== Drosophila melanogaster Mic26-27 MICOS complex subunit ==

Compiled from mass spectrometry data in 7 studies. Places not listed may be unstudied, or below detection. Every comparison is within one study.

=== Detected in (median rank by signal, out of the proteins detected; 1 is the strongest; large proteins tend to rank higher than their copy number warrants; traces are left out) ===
- prepupa: no. 780 of 6900 (1 study)
- larva: no. 950 of 5100 (2 studies, 410 to 1500)
- testis: no. 1200 of 5700 (1 study)
- midgut: no. 830 of 2400 (1 study)
- embryo: no. 760 of 1600 (1 study)

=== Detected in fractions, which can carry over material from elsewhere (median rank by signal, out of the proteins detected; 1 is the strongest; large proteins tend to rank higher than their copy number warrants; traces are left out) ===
- L2-4 cells, final pellet: no. 560 of 3300 (1 study)
- L2-4 cells, membranes: no. 810 of 3900 (1 study)
- S2 cells, lipid droplets: no. 1200 of 4100 (1 study)